Title: DDX46 – RNA helicase, Sus scrofa

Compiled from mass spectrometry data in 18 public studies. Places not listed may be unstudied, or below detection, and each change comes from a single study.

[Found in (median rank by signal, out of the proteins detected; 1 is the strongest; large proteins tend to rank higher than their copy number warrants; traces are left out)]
• granulosa cells  no. 420 of 3700 (2 studies, 170 to 680)
• endometrium  no. 680 of 5100 (1 study)
• anterior pituitary cells  no. 840 of 6400 (1 study)
• peripheral blood mononuclear cells  no. 600 of 2800 (1 study)
• stomach fundus  no. 660 of 2400 (1 study)
• IPEC-J2 cells (Sus scrofa with Salmonella enterica)  no. 710 of 2100 (1 study)
• pancreatic ductal organoids  no. 1500 of 8300 (1 study)
• airway leukocytes  no. 900 of 2400 (1 study)
• pancreas  no. 1500 of 6500 (2 studies, 1400 to 1600)
• lung  no. 1400 of 4600 (1 study)
• IPEC-J2 cells  no. 960 of 2000 (1 study)
• liver  no. 1800 of 5600 (1 study)
• left ventricle  no. 1800 of 5000 (1 study)
• left atrium  no. 1900 of 5200 (1 study)
• right atrium  no. 2000 of 5200 (1 study)
• right ventricle  no. 2000 of 5000 (1 study)
• ileum  no. 1600 of 3300 (1 study)
• lung  no. 1900 of 4200 (2 studies, 1600 to 2300)
• proximal colon  no. 1900 of 3500 (1 study)
• cecum  no. 1900 of 3500 (1 study)
• jejunum  no. 2000 of 3500 (1 study)
• lung lower lobe  no. 2000 of 3200 (1 study)
• kidney  no. 2100 of 3300 (1 study)
• distal colon  no. 2200 of 3200 (1 study)
• duodenum  no. 2400 of 3500 (1 study)
• longissimus dorsi muscle  no. 3200 of 5100 (1 study)

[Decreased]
• 6 months vs 0 months old, small-body Lijiang pigs, in longissimus dorsi muscle of small-body Lijiang pigs: 1.9-fold (n=3)